## NANS (N-acetylneuraminate synthase), Sus scrofa [A0A287B0V1]

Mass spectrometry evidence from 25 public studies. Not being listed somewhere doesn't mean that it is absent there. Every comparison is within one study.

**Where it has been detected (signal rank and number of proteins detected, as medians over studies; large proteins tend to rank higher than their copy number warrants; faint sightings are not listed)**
* pancreas [rank 260 of 6500 (2 studies, 220 to 300)]
* pituitary gland [rank 560 of 6400 (1 study)]
* IPEC-J2 cells (Sus scrofa with Salmonella enterica) [rank 330 of 2100 (1 study)]
* IPEC-J2 cells [rank 340 of 2000 (1 study)]
* pancreatic ductal organoids [rank 730 of 8300 (1 study)]
* lung [rank 600 of 4600 (1 study)]
* granulosa cells [rank 700 of 4300 (1 study)]
* lung [rank 780 of 4200 (2 studies, 760 to 800)]
* liver [rank 790 of 3700 (2 studies, 460 to 1100)]
* vocal fold [rank 630 of 1600 (1 study)]
* longissimus dorsi muscle [rank 1300 of 5100 (1 study)]
* left ventricle [rank 1300 of 5000 (1 study)]
* jejunum (Sus scrofa domesticus with Porcine epidemic diarrhea virus) [rank 690 of 1300 (1 study)]
* small intestine submucosa [rank 700 of 1300 (1 study)]
* airway leukocytes [rank 990 of 2400 (1 study)]
* left atrium [rank 1500 of 5200 (1 study)]
* lung lower lobe [rank 1200 of 3200 (1 study)]
* right ventricle [rank 1500 of 5000 (1 study)]
* right atrium [rank 1600 of 5200 (1 study)]
* cerebral cortex [rank 1500 of 4600 (1 study)]
* jejunum [rank 830 of 1300 (1 study)]
* lung upper lobe [rank 1300 of 2900 (1 study)]
* breast [rank 1200 of 2200 (1 study)]
* caudate nucleus [rank 1900 of 5100 (1 study)]
* artery [rank 1300 of 2100 (1 study)]
* kidney [rank 1700 of 3300 (1 study)]
* skeletal muscle [rank 1700 of 3000 (1 study)]
* peripheral blood mononuclear cells [rank 1700 of 2800 (1 study)]
* endometrium [rank 2300 of 5100 (1 study)]
* heart [rank 1600 of 2400 (1 study)]
* heart left ventricle [rank 1900 of 3500 (1 study)]
* anterior pituitary cells [rank 2900 of 6400 (1 study)]